PF3D7_0109400 Tubulin-specific chaperone A in Plasmodium falciparum

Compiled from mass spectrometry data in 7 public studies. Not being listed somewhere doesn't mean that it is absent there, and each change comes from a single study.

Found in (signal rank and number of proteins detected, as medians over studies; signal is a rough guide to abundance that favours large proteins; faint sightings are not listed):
- stage V gametocytes: no. 86 of 2300 (1 study)
- cultured cells: no. 630 of 3800 (2 studies, 580 to 690)
- asexual blood stage (Plasmodium falciparum with Homo sapiens): no. 880 of 5900 (1 study)
- cultured cells (Plasmodium falciparum with Homo sapiens): no. 1300 of 2600 (1 study)
- gametocytes: no. 1800 of 4300 (1 study)

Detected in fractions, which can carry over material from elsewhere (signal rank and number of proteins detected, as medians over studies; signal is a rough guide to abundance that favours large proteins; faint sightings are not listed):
- gametocytes, 35-45% sucrose fraction: no. 340 of 1700 (1 study)
- gametocytes, 45-60% sucrose fraction: no. 360 of 1700 (1 study)
- gametocytes, 25-35% sucrose fraction: no. 450 of 1600 (1 study)

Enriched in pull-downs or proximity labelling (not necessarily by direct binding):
- anti-FLAG pull-downs from stage V gametocytes of Plasmodium falciparum NF54/iGP2 | Pfs230-FLAG pull-down vs wild-type (untagged) pull-down | 3.7-fold (n=3)